Homo sapiens ATF2 (Cyclic AMP-dependent transcription factor ATF-2) [P15336]

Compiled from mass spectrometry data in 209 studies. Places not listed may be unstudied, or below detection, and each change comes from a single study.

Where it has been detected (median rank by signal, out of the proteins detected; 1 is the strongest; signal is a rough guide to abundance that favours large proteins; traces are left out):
- head and neck squamous cell carcinoma tumor | no. 1800 of 9200 (1 study)
- Kasumi-1 cells | no. 1600 of 4200 (1 study)
- RC-K8 cells | no. 2500 of 7800 (1 study)
- embryoid bodies | no. 2600 of 7200 (1 study)
- BT-20 cells | no. 2800 of 8100 (1 study)
- NALM-6 cells | no. 2900 of 8100 (1 study)
- LM2 cells | no. 2800 of 7400 (1 study)
- MEL202 R625G-DEG cells | no. 2900 of 7900 (1 study)
- neurons | no. 2600 of 5800 (1 study)
- iPSC-derived neuronal cells | no. 3000 of 7600 (1 study)
- SEM cells | no. 3300 of 8100 (1 study)
- MOLT-4 cells | no. 2700 of 5600 (2 studies)
- MM.1S cells | no. 3200 of 7600 (2 studies, 3000 to 3400)
- T2 cells | no. 2500 of 4700 (1 study)
- colon organoids | no. 3100 of 6800 (1 study)
- T cells | no. 2800 of 5400 (1 study)
- RKO cells | no. 3200 of 7100 (2 studies, 2700 to 3700)
- proximal tubular epithelial cells | no. 3000 of 6400 (1 study)
- iPSC-derived astrocytes (Homo sapiens with JC polyomavirus) | no. 3400 of 7600 (1 study)
- ARPE-19 cells | no. 3500 of 8300 (1 study)
- double-positive cells | no. 3000 of 5800 (1 study)
- BeWo b30 cells | no. 2500 of 4000 (1 study)
- HLE-B3 cells | no. 2700 of 4600 (1 study)
- pancreatic cancer cell lines | no. 2400 of 3500 (1 study)
- AMO-1 cells | no. 2900 of 5300 (1 study)
- iPSC-derived cardiomyocytes | no. 4300 of 11000 (1 study)
- neural progenitor cells | no. 3400 of 6700 (2 studies, 3300 to 3400)
- HL-60 cells | no. 2600 of 3800 (1 study)
- foreskin fibroblasts | no. 3500 of 7200 (1 study)
- HFFF-TERT fibroblasts (Homo sapiens with human cytomegalovirus) | no. 3600 of 7300 (1 study)
- Mast97 cells | no. 3900 of 8700 (1 study)
- HaCaT cells | no. 3200 of 5800 (1 study)
- A2780 cells | no. 3000 of 4900 (3 studies, 1400 to 4600)
- THP-1 cells | no. 3400 of 6500 (2 studies, 2800 to 4100)
- iPSC-derived neural cells | no. 3900 of 8300 (1 study)
- A-498 cells | no. 3700 of 7400 (1 study)
- KCNR cells | no. 4000 of 8700 (1 study)
- HaCaT cells (Homo sapiens with Human alphaherpesvirus 1) | no. 3200 of 5800 (1 study)
- HFFF-TERT fibroblasts (Homo sapiens with Human betaherpesvirus 5) | no. 3600 of 7000 (2 studies, 3400 to 3800)
- JJN-3 cells | no. 4000 of 8400 (1 study)
- retinal pigment epithelium | no. 3600 of 7100 (1 study)
- H460 cells | no. 3500 of 6500 (1 study)
- cerebral organoids | no. 3600 of 6900 (2 studies, 3500 to 3700)
- HFFF2 cells (Homo sapiens with Human betaherpesvirus 5) | no. 3600 of 6800 (1 study)
- K029A cells | no. 3500 of 6600 (1 study)
- A375 cells | no. 3800 of 7400 (2 studies, 2000 to 5500)
- CD4+ T cells | no. 3900 of 7700 (2 studies, 2400 to 5300)
- U937 cells | no. 3100 of 4900 (1 study)
- Hs 578T cells | no. 3400 of 5800 (1 study)
- NCI-H929 cells | no. 4100 of 8500 (1 study)
- KM12L4a cells | no. 3400 of 5600 (1 study)
- fibroblasts (Homo sapiens with human cytomegalovirus) | no. 3700 of 6600 (1 study)
- fibroblasts (Homo sapiens with Murine respirovirus) | no. 3900 of 7300 (1 study)
- VL-17A cells | no. 3600 of 6100 (1 study)
- SH-SY5Y cells | no. 4100 of 8100 (6 studies, 2600 to 5200)
- PLB-985 cells | no. 3500 of 5900 (1 study)
- A549 cells (Homo sapiens with Simian adenovirus Y25 with Severe acute respiratory syndrome coronavirus 2) | no. 3700 of 6400 (1 study)
- A549 cells | no. 4000 of 7600 (6 studies, 3000 to 6500)
- dermal microvascular endothelial cells | no. 3700 of 6500 (1 study)
- D283 Med cells | no. 4500 of 9600 (1 study)
- MDA-MB-468 cells | no. 4400 of 8800 (2 studies, 3900 to 4800)
- Huh7 cells (Homo sapiens with Severe acute respiratory syndrome coronavirus 2) | no. 4100 of 7600 (1 study)
- Jurkat cells | no. 4100 of 7600 (6 studies, 2100 to 6000)
- T-ALL cells | no. 4100 of 7500 (1 study)
- KBM-7 cells | no. 4100 of 7500 (1 study)
- stem cell-derived cerebral organoids | no. 3500 of 5600 (1 study)
- colon | no. 3300 of 4800 (1 study)
- SK-N-BE(2) cells | no. 4100 of 7600 (1 study)
- Huh7 cells | no. 4300 of 8200 (5 studies, 2800 to 5800)
- induced pluripotent stem cells | no. 4300 of 7900 (5 studies, 3200 to 5300)
- K562 cells | no. 4100 of 7300 (7 studies, 2000 to 4600)
- HepG2 cells | no. 4200 of 7500 (6 studies, 2800 to 5600)
- EA.hy926 cells | no. 4300 of 7900 (2 studies, 3900 to 4600)
- MAST109 cells | no. 4600 of 8700 (1 study)
- fibroblasts (Homo sapiens with Human betaherpesvirus 5) | no. 4100 of 6900 (1 study)
- MOLM-13 cells | no. 4000 of 6600 (2 studies, 2300 to 5800)
- naive T cells | no. 3700 of 5400 (1 study)
- aortic smooth muscle cells | no. 3600 of 5300 (1 study)
- Merkel cell carcinoma xenograft tumor (Homo sapiens with Mus musculus) | no. 5200 of 11000 (1 study)
- DKFZ-BT66 cells | no. 3800 of 5700 (1 study)
- 293T cells (Homo sapiens with Severe acute respiratory syndrome coronavirus 2) | no. 4400 of 7600 (1 study)
- peripheral blood mononuclear cells | no. 3900 of 5900 (1 study)
- OPM-2 cells | no. 4600 of 8100 (1 study)
- fibroblasts | no. 4300 of 7000 (2 studies, 3900 to 4700)
- RS4;11 cells | no. 3900 of 5800 (1 study)
- U1 cells (Homo sapiens with Human immunodeficiency virus 1) | no. 4100 of 6400 (1 study)
- mesenchymal stem cells | no. 4300 of 6900 (2 studies, 3500 to 5000)
- 293T cells | no. 4500 of 7600 (1 study)
- ovarian clear cell carcinoma cells | no. 4100 of 6100 (1 study)
- A549-ACE2 cells | no. 4100 of 6300 (1 study)
- LP-1 cells | no. 4700 of 8100 (1 study)
- MV4-11 cells | no. 4500 of 7400 (3 studies, 1700 to 5600)
- HFFF2 cells | no. 4400 of 6700 (1 study)
- KG-1a cells | no. 4100 of 6000 (1 study)
- embryonic stem cells | no. 4800 of 8100 (4 studies, 4700 to 4900)
- MCF-7 cells | no. 4700 of 7800 (5 studies, 3100 to 5300)
- medulloblastoma | no. 4900 of 8200 (1 study)
- OCI-AML3 cells | no. 4200 of 6000 (1 study)
- iPSC-derived retinal pigment epithelium | no. 4700 of 7600 (1 study)
- OCI-Ly1 cells | no. 4800 of 7900 (1 study)
- cancer cell lines | no. 4500 of 6900 (2 studies, 4100 to 4800)
- CD34+ hematopoietic stem/progenitor cells | no. 4500 of 7000 (1 study)
- medulloblastoma tumor | no. 4900 of 8300 (1 study)
- HCT116 cells | no. 5200 of 9100 (2 studies, 3600 to 6700)
- MIA PaCa-2 cells | no. 4400 of 6500 (2 studies, 4300 to 4500)
- leukemic stem/progenitor cells | no. 4800 of 7800 (1 study)
- 1BR3-hTERT cells | no. 4700 of 7400 (1 study)
- mobilized peripheral blood CD34+ cells | no. 5000 of 8300 (1 study)
- HEK293T cells | no. 4700 of 7400 (6 studies, 2300 to 5500)
- HEK293 cells | no. 5300 of 9000 (4 studies, 3600 to 7000)
- AsPC-1 cells | no. 4500 of 6700 (1 study)
- MD55A3 cells | no. 4900 of 7700 (1 study)
- Panc-1 cells | no. 4900 of 7800 (3 studies, 3200 to 5000)
- HT-29 cells | no. 5400 of 9100 (3 studies, 2400 to 5800)
- induced neurons | no. 5200 of 8100 (2 studies, 4300 to 6100)
- mesangial cells | no. 4800 of 6800 (1 study)
- renal proximal tubular epithelial cells (Homo sapiens with BK polyomavirus) | no. 5000 of 7500 (1 study)
- renal proximal tubular epithelial cells | no. 5100 of 7500 (1 study)
- SK-MEL-28 cells | no. 6100 of 11000 (1 study)
- U2OS cells | no. 5100 of 7500 (2 studies, 4900 to 5300)
- IMR-90 cells | no. 5500 of 8500 (1 study)
- DLD-1 cells | no. 5900 of 9300 (2 studies, 5700 to 6200)
- HT-1080 cells | no. 5800 of 8900 (1 study)
- SW620 cells | no. 5500 of 7900 (1 study)
- prostate cancer cells | no. 6200 of 9600 (1 study)
- ovarian tumor | no. 6000 of 8900 (1 study)
- prefrontal cortex | no. 5900 of 8500 (1 study)
- 1321N1 cells | no. 6600 of 11000 (1 study)
- lentoid bodies | no. 6000 of 8700 (1 study)
- LS180 cells | no. 6900 of 11000 (1 study)

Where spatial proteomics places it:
- nucleus, including speckles | HCC827 cells, MCF7 cells, NCI-H322 cells, U251 cells
- nucleus | NCI-H1568 cells, NCI-H1975 cells, NCI-H2009 cells, HEK293 cells

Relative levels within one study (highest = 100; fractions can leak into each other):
- haematopoietic and lymphoid cancer cell lines 100, upper aerodigestive tract cancer cell lines 76, bone cancer cell lines 73, autonomic ganglia cancer cell lines 71, down to thyroid cancer cells 31
- HCC1569 cells 100, HCC70 cells 72, HCC1187 cells 70, HCC1937 cells 68, down to SK-BR-3 cells 37
- HCC1937 cells 100, MDA-MB-453 cells 78, HCC1599 cells 67, SUM185PE cells 63, down to HCC2157 cells 40
- fractions of neural stem cells: nucleus 100, whole 22, cytosol 6

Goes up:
- embryoid bodies differentiated from human hi12 iPSCs vs human hi12 induced pluripotent stem cells; embryoid bodies vs iPSCs: 1.3x (n=3)
- human HEK293T cells; chronic heat stress 39 °C for 1 day vs 37 °C, wild type: 2.3x (n=3)
- human HEK293T cells; chronic heat stress 39 °C for 4 days vs 37 °C, wild type: 1.9x (n=3)
- human HEK293T cells; chronic heat stress 39 °C for 1 day vs 37 °C, Hsp90α knockout: 1.6x (n=3)
- human HEK293T cells; cPDS vs untreated: 1.5x (n=5)
- human HEK293T cells; NDUFA8 knockout vs wild type: 1.9x (n=3)
- human HEK293T cells; NDUFAF1 knockout vs wild type: 1.8x (n=3)
- human HEK293T cells; NDUFAF4 knockout vs wild type: 1.7x (n=3)
- human HL-60 acute myeloid leukemia cells; venetoclax-azacitidine resistant subline vs parental: 2.5x (n=4)
- H9 human embryonic stem cells differentiating into induced neurons by NGN2 induction; day 6 vs day 0 of neuronal differentiation: 1.6x (n=2)
- H9 human embryonic stem cells differentiating into induced neurons by NGN2 induction; day 8 vs day 0 of neuronal differentiation: 1.8x (n=2)
- H9 human embryonic stem cells differentiating into induced neurons by NGN2 induction; day 10 vs day 0 of neuronal differentiation: 1.8x (n=2)
- H9 human embryonic stem cells differentiating into induced neurons by NGN2 induction; day 12 vs day 0 of neuronal differentiation: 1.9x (n=2)
- human induced pluripotent stem cells differentiated into keratinocytes in culture; passage 0 vs day 17 of differentiation: quantified only in Passage 0 (n=5)
- human KOLF2.1J iPSCs differentiated into neurons in culture; day 7 of neuronal differentiation vs undifferentiated iPSCs: 2x (n=5)
- human KOLF2.1J iPSCs differentiated into neurons in culture; day 10 of neuronal differentiation vs undifferentiated iPSCs: 1.7x (n=5)
- human Jurkat T cells; activation for 6 h vs unstimulated: 1.9x (n=3)
- human MCF7 breast cancer cells; long-term estrogen-deprived (LTED) cells in their own estrogen-free medium vs parental cells in normal medium: 1.6x (n=3)
- human SH-SY5Y neuroblastoma cells; retinoic acid then retinoic acid plus TPA in 10% FBS for 6 days vs undifferentiated: 1.7x (n=3)
- human pluripotent stem cells differentiating into cerebral organoids; 8 days vs 0 min of differentiation: 1.3x (n=4)

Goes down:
- human A375 melanoma cells; riboflavin-deficient vs 1 µM riboflavin medium, 144 h: 1.6x (n=5)
- human A375 melanoma cells; CR-1-31-B (10 nM, 36 h) vs DMSO: 2.3x (n=4)
- human ASC/TERT1 adipose-derived mesenchymal stem cells carrying an empty vector; osteogenic induction for 14 days vs growth medium (day 0), mock control cells: 3.5x (n=3)
- primary B cells isolated from human peripheral blood and cultured; EBV infection (4 days) vs uninfected: 1.3x (n=3)
- human Calu-3 cells; SARS-CoV-2 infection (24 h) vs mock: 1.4x (n=3)
- human Calu-3 lung adenocarcinoma cells; alpha variant SARS-CoV-2 (7 days) vs not infected: 1.4x (n=3)
- human DU145 prostate cancer cells; menadione vs untreated: 1.7x (n=4)
- human EW-22 Ewing sarcoma cells with doxycycline-inducible EWSR1-FLI1 shRNA; doxycycline-induced EWSR1-FLI1 knockdown vs untreated: 1.6x (n=3)
- human HEK293 wild-type cells; hypoxia (1% O2, 1 week) vs normoxia (21% O2): 1.9x (n=3)
- human HEK293T cells; MG132 vs DMSO in complete medium: 1.6x (n=4)
- human HEK293T cells; MG132 vs DMSO in cysteine-free medium: 1.8x (n=4)
- human HMC3 microglial cells; narciclasine (24 h) vs DMSO: 1.7x (n=3)
- human Huh7 hepatoma cells; MERS-CoV infection (24 h) vs mock: 2x (n=3)
- total lysate of human IMR90 lung fibroblasts; replicative senescent vs proliferative: 1.6x (n=4)
- proliferative early-passage human IMR90 lung fibroblasts; Inflachromene (5 days) vs untreated: 2.7x (n=3)
- human iPSC-derived cells carrying doxycycline-inducible NGN2, cultured feeder-free; day 7 of neuronal induction vs undifferentiated iPSCs: 2.6x (n=3)
- human induced pluripotent stem cells differentiated into keratinocytes in culture; day 17 of differentiation vs day 0: quantified only in Day 0 (n=5)
- human jejunal enteroids derived from adult stem cells; apical-out suspension culture vs Matrigel culture, both in differentiation medium for 6 days: quantified only in Matrigel enteroids (n=4)
- human K029A melanoma cells; chronic BRAF-inhibitor resistant vs parental, both DMSO-treated: 1.4x (n=3)
- human K562 chronic myeloid leukemia cells and their imatinib-resistant derivative ImR; imatinib-resistant ImR vs parental K562, both drug-free: 1.7x (n=4)
- human KM-12 colorectal cancer cells; 100 nM CG-428 (2 h) vs DMSO: 1.5x (n=3)
- IL-2 expanded human MAIT cells isolated from blood and cultured; stimulation (anti-CD3/CD28, IL-12, IL-18, 18 h) vs IL-2 only: 1.7x (n=4)
- human MCF7 breast cancer cells; long-term estrogen-deprived (LTED) vs parental, both serum-starved and unstimulated: 2.1x (n=3)
- human MCF7 breast cancer cells; tamoxifen-resistant (TAMR) vs parental, both serum-starved and unstimulated: 2.1x (n=3)
- human MDA-MB-231 breast cancer cells; palbociclib (7 days) vs DMSO, in serum-containing medium: 1.5x (n=2)
- human MDA-MB-231 triple-negative breast cancer cells; TR-57 (150 nM, 48 h) vs DMSO vehicle: 2.1x (n=11)
- human PANC-1 pancreatic cancer cells; PRLX-93936 (500 nM, 10 h) vs DMSO: 1.7x (n=3)
- human PaTu-8902 pancreatic cancer cells; 5 uM brequinar (7 days) vs DMSO: 1.4x (n=3)
- in vitro differentiated human SGBS adipocytes; 10 µM TBBPA vs DMSO (8 days): 1.8x (n=4)
- in vitro differentiated human SGBS adipocytes; 10 µM TCBPA vs DMSO (8 days): 1.6x (n=4)
- human SH-SY5Y neuroblastoma cells; FT671 vs DMSO, undifferentiated: 2.6x (n=3)
- human SKOV3-IP1 ovarian cancer cells; 500 nM decitabine vs untreated: quantified only in control (n=3)
- human U251 glioblastoma cells under continuous temozolomide treatment; temozolomide for 21 days vs untreated: 1.7x (n=5)
- human U2OS osteosarcoma cells; Nutlin-3a (24 h) vs DMSO, in RFX7 knock-out cells: 1.6x (n=10)
- human U937 promonocytic cells; DON vs untreated: 1.4x (n=3)
- human U937 promonocytic cells; DON plus prostratin vs untreated: 1.4x (n=3)

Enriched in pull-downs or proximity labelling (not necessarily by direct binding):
- RNA pull-downs from nuclear extract of human cultured cells; modified AMANZI A RNA pull-down vs sense control RNA pull-down: 2.5x (n=3)
- RNA pull-downs from nuclear extract of human cultured cells; unmodified AMANZI A RNA pull-down vs sense control RNA pull-down: 2.4x (n=3)
- RNA pull-downs from nuclear extract of human cultured cells; AMANZI G RNA pull-down vs sense control RNA pull-down: 2.7x (n=3)
- co-immunoprecipitations from human HEK293 cells; PLPBP co-immunoprecipitation vs control IgG: quantified only in PLPBP IP (n=4)
- streptavidin pull-downs of biotinylated proteins from human MRC-5/hTERT lung fibroblasts expressing TurboID fusions; IRF9-TurboID vs TurboID-GFP, both with IFN-α2 for 20 min: quantified only in IRF9 20 min (n=3)
- streptavidin pull-downs of biotinylated proteins from human MRC-5/hTERT lung fibroblasts expressing TurboID fusions; IRF9-TurboID vs TurboID-GFP, both with IFN-α2 for 120 min: quantified only in IRF9 120 min (n=3)
- neutravidin pull-downs of biotinylated proteins from human NB4 cells expressing BirA ligase; C/EBPα p42-BirA vs BirA alone: 16x (n=8)
- neutravidin pull-downs of biotinylated proteins from human NB4 cells expressing BirA ligase; C/EBPα p30-BirA vs BirA alone: 12x (n=4)
- anti-JUN immunoprecipitates from nuclear extracts of human SAOS-2 cells; JUN IP in DMSO-treated cells vs JUN IP in JUN-knockout cells: 14x (n=4)
- streptavidin pull-downs from human U2OS Flp-In T-REx cells expressing TurboID fusions, induced with tetracycline for 24 h; TurboID-TAp53β pull-down vs TurboID alone: quantified only in TAp53β (n=3)
- streptavidin pull-downs from human U2OS Flp-In T-REx cells expressing TurboID fusions, induced with tetracycline for 24 h; TurboID-Δ133p53α pull-down vs TurboID alone: quantified only in Δ133p53α (n=3)
- streptavidin pull-downs from human U2OS Flp-In T-REx cells expressing TurboID fusions, induced with tetracycline for 24 h; TurboID-Δ133p53β pull-down vs TurboID alone: quantified only in Δ133p53β (n=3)
- streptavidin pull-downs from human U2OS Flp-In T-REx cells expressing TurboID fusions, induced with tetracycline for 24 h; TurboID-Δ40p53α pull-down vs TurboID alone: quantified only in Δ40p53α (n=3)
- streptavidin pull-downs of biotinylated proteins from human WM164 melanoma cells expressing TurboID; TurboID-MAFG proximity labeling vs TurboID-NLS control: 6x (n=3)

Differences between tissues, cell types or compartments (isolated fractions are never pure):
- Homo sapiens CD4+ T cells; nucleus vs cytosol, resting cells: 8.1x higher (n=3)
- human neural stem cells; nucleus vs whole cell input: 3.7x higher (n=4)
- human neural stem cells; nucleus vs cytosol: 11x higher (n=4)
- Homo sapiens; hSYN1::dTomato+ neurons vs SOX2::EGFP+ progenitors at day 40: 1.5x higher (n=3)

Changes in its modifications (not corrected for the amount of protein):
- S112 phosphorylation (P15336): human NCI-H358 lung cancer cells; MRTX1257 (72 h) vs DMSO: 1.5x higher (n=4)
- S112 phosphorylation (P15336): human HCT116 cells; Salmonella infection (2 h) vs uninfected: 1.8x higher (n=3)
- S112 phosphorylation (P15336): human MIA PaCa-2 pancreatic cancer cells; MRTX1257 (24 h) vs DMSO: 1.4x higher (n=4)
- S112 phosphorylation (P15336): human OVCAR-8 ovarian cancer cells; brigatinib (2.5 µM, 24 h) vs untreated: 1.4x higher (n=3)
- S112 phosphorylation (P15336): human PANC-1 pancreatic carcinoma cells; vvDD-IL2 vaccinia virus infection vs mock: 1.5x higher (n=4)
- S112 phosphorylation (P15336): human skin-derived mast cells cultured from skin; SCF (8 min) vs untreated: 1.9x higher (n=3)
- S112 phosphorylation (P15336): human skin-derived mast cells cultured from skin; SCF (30 min) vs untreated: 2.1x higher (n=3)
- S112 phosphorylation (P15336): human skin-derived mast cells cultured from foreskin tissue; SCF (8 min) vs untreated: 1.9x higher (n=3)
- S112 phosphorylation (P15336): human skin-derived mast cells cultured from foreskin tissue; SCF (30 min) vs untreated: 2.1x higher (n=3)
- S112 phosphorylation (P15336): human pluripotent stem cells differentiating into cerebral organoids; 8 days vs 0 min of differentiation: 1.4x higher (n=4)
- S136 phosphorylation (P15336): human NCI-H358 lung cancer cells; MRTX1257 (24 h) vs DMSO: 1.8x higher (n=4)
- S136 phosphorylation (P15336): human MIA PaCa-2 pancreatic cancer cells; MRTX1257 (24 h) vs DMSO: 1.7x higher (n=4)
- S136 phosphorylation (P15336): human PANC-1 pancreatic carcinoma cells; vvDD-IL2 vaccinia virus infection vs mock: 1.5x higher (n=4)
- S136 phosphorylation (P15336): human pluripotent stem cells differentiating into cerebral organoids; 4 days vs 0 min of differentiation: 1.9x higher (n=4)
- S136 phosphorylation (P15336): human pluripotent stem cells differentiating into cerebral organoids; 8 days vs 0 min of differentiation: 2.3x higher (n=4)
- S266 phosphorylation (P15336): human HaCaT cells; 10% serum (10 min) vs untreated: 1.5x higher (n=4)
- S307 phosphorylation (P15336): human BT-474 cells; 10% serum (10 min) vs untreated: 1.6x lower (n=4)
- S307 phosphorylation (P15336): human cardiac myocytes (HCM) in culture; 10% serum (10 min) vs untreated: 1.6x higher (n=4)
- S307 phosphorylation (P15336): human HaCaT cells; 10% serum (10 min) vs untreated: 2.7x higher (n=4)
- S328 phosphorylation (P15336): human retinal pigment epithelial cells; USP7 inhibitor (2 h) vs untreated: 1.6x higher (n=3)
- S328 phosphorylation (P15336): human retinal pigment epithelial cells; okadaic acid vs untreated: 2.1x higher (n=3)
- S328 phosphorylation (P15336): human RPE1 epithelial cells; DYRK1B-SFB overexpression (doxycycline, 36 h) vs DYRK1B control line: 1.4x higher (n=2)
- S328 phosphorylation (P15336): differentiated human SGBS adipocytes at day 12; 2 µM rosiglitazone vs solvent control: 1.5x higher (n=4)
- S328 phosphorylation (P15336): differentiated human SGBS adipocytes at day 12 vs human SGBS preadipocytes; differentiated adipocytes (solvent) vs preadipocytes: 1.6x lower (n=4)
- S328 phosphorylation (P15336): human SW-480 colorectal adenocarcinoma cells; LB-100 (4 µM, 12 h) vs untreated: 1.6x lower (n=4)
- S328 phosphorylation (P15336): human SW837 colorectal cancer cells; MRTX1257 (24 h) vs DMSO: 1.5x higher (n=4)
- S328 phosphorylation (P15336): human SW837 colorectal cancer cells; MRTX1257 (72 h) vs DMSO: 1.4x higher (n=4)
- S62 phosphorylation (P15336): human BT-474 cells; 10% serum (10 min) vs untreated: 53x lower (n=4)
- S62 phosphorylation (P15336): human cardiac myocytes (HCM) in culture; 10% serum (10 min) vs untreated: 2.3x lower (n=4)
- S62 phosphorylation (P15336): human HaCaT cells; 10% serum (10 min) vs untreated: 3.8x lower (n=4)
- S90 phosphorylation (P15336): human BT-474 cells; 10% serum (10 min) vs untreated: 2.1x higher (n=4)
- S90 phosphorylation (P15336): human DLD-1 cells; 10% serum (10 min) vs untreated: 2.4x higher (n=4)
- S90 phosphorylation (P15336): human PANC-1 pancreatic carcinoma cells; vvDD-IL2 vaccinia virus infection vs mock: 2x higher (n=4)
- S90 phosphorylation (P15336): human U937 cells (control clones); TNF (15 min) vs untreated: 6.6x higher (n=7)
- T116 phosphorylation (P15336): human BT-474 cells; 10% serum (10 min) vs untreated: 3x higher (n=4)
- T116 phosphorylation (P15336): human cardiac myocytes (HCM) in culture; 10% serum (10 min) vs untreated: 8x higher (n=4)
- T131 phosphorylation (P15336): human BT-474 cells; 10% serum (10 min) vs untreated: 9.9x higher (n=4)
- T69 phosphorylation (P15336): human BL-2 Burkitt lymphoma cells; 30 min anti-IgM stimulation vs unstimulated, both with DMSO solvent: 2.1x higher (n=2)
- T69 phosphorylation (P15336): human BT-474 cells; 10% serum (10 min) vs untreated: 2x higher (n=4)
- T69 phosphorylation (P15336): human HEL erythroleukemia cells carrying JAK2 V617F; YBX1 shRNA knockdown vs non-targeting shRNA: 2.5x lower (n=4)
- T69 phosphorylation (P15336): human foreskin fibroblast HFF-1 cells; monkeypox virus infection (12 h) vs mock: 2.2x higher (n=5)
- T69 phosphorylation (P15336): human foreskin fibroblast HFF-1 cells; monkeypox virus infection (24 h) vs mock: 2.5x higher (n=5)
- T69 phosphorylation (P15336): human OVCAR5 ovarian cancer cells; cisplatin for 24 h vs untreated, V5 control cells: 2.1x higher (n=4)
- T69 phosphorylation (P15336): human OVCAR5 ovarian cancer cells; cisplatin for 24 h vs untreated, V5-CT45 cells: 3.6x higher (n=4)
- T69 phosphorylation (P15336): human PANC-1 pancreatic carcinoma cells; vvDD-IL2 vaccinia virus infection vs mock: 2.2x higher (n=4)
- T69 phosphorylation (P15336): human RPE1 epithelial cells; DYRK1B-SFB overexpression (doxycycline, 36 h) vs DYRK1B control line: 1.5x lower (n=2)
- T69 phosphorylation (P15336): human skin-derived mast cells cultured from skin; SCF (8 min) vs untreated: 2.1x higher (n=3)
- T69 phosphorylation (P15336): human skin-derived mast cells cultured from foreskin tissue; SCF (8 min) vs untreated: 2.1x higher (n=3)
- T69 and/or T71 phosphorylation (P15336): human HCT116 cells; Salmonella infection (30 min) vs uninfected: 2x higher (n=3)
- T69 and/or T71 phosphorylation (P15336): human HCT116 cells; Salmonella infection (2 h) vs uninfected: 2x higher (n=3)
- T71 phosphorylation (P15336): human cardiac myocytes (HCM) in culture; 10% serum (10 min) vs untreated: 2x higher (n=4)
- T71 phosphorylation (P15336): human HaCaT cells; 10% serum (10 min) vs untreated: 3.3x higher (n=4)
- T71 phosphorylation (P15336): human foreskin fibroblast HFF-1 cells; monkeypox virus infection (12 h) vs mock: 2.2x higher (n=5)
- T71 phosphorylation (P15336): human foreskin fibroblast HFF-1 cells; monkeypox virus infection (24 h) vs mock: 2.5x higher (n=5)
- T71 phosphorylation (P15336): human MDA-MB-231 breast cancer cells; PPP1R9B knockout vs parental cells: 4.2x lower (n=3)
- T71 phosphorylation (P15336): human OVCAR5 ovarian cancer cells; cisplatin for 24 h vs untreated, V5 control cells: 1.7x higher (n=4)
- T71 phosphorylation (P15336): human OVCAR5 ovarian cancer cells; cisplatin for 24 h vs untreated, V5-CT45 cells: 2.3x higher (n=4)
- T71 phosphorylation (P15336): human PANC-1 pancreatic carcinoma cells; vvDD-IL2 vaccinia virus infection vs mock: 2x higher (n=4)
- T71 phosphorylation (P15336): human skin-derived mast cells cultured from skin; SCF (8 min) vs untreated: 2.5x higher (n=3)
- T71 phosphorylation (P15336): human skin-derived mast cells cultured from foreskin tissue; SCF (8 min) vs untreated: 2.5x higher (n=3)